**LOC541990, glutathione transferase, Zea mays**

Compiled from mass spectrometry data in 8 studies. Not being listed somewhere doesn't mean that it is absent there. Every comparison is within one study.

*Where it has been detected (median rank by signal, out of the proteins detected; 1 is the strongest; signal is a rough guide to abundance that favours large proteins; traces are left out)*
- leaf	rank 220 of 1500 (3 studies, 110 to 490)
- callus	rank 350 of 1400 (1 study)
- leaf (Zea mays with Bipolaris maydis)	rank 280 of 680 (1 study)
- root	rank 520 of 1000 (2 studies, 340 to 690)
- root (Zea mays with Herbaspirillum seropedicae)	rank 570 of 1000 (1 study)

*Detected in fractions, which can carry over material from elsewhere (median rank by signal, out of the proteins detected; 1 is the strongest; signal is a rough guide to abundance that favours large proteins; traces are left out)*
- root, soluble fraction	rank 89 of 1100 (1 study)
- root apoplast, apoplastic fluid	rank 130 of 1200 (1 study)

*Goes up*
- callus induced in culture from immature zygotic embryos of maize Tuxpeño VS-535 vs immature zygotic embryos of maize Tuxpeño VS-535; callus induced from immature embryo (one month) vs immature embryo: quantified only in Callus from immature (n=3)
- leaves of popcorn maize seedlings of the osmotic-tolerant inbred line 1824-2; PEG osmotic stress vs control in tolerant line: 2.8-fold (n=3)
- leaves of popcorn maize seedlings of the osmotic-sensitive inbred line 1877-3; PEG osmotic stress vs control in sensitive line: 1.8-fold (n=3)

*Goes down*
- leaves of popcorn inbred line P2 (high nitrogen use efficiency) at V6 stage; low nitrogen (10% N) vs high nitrogen (100% N): 6-fold (n=3)
- leaves of popcorn inbred line L80 (low nitrogen use efficiency) at V6 stage; low nitrogen (10% N) vs high nitrogen (100% N): 3.2-fold (n=3)
- roots of popcorn inbred line P2 (high nitrogen use efficiency) at V6 stage; low nitrogen (10% N) vs high nitrogen (100% N): 2.5-fold (n=3)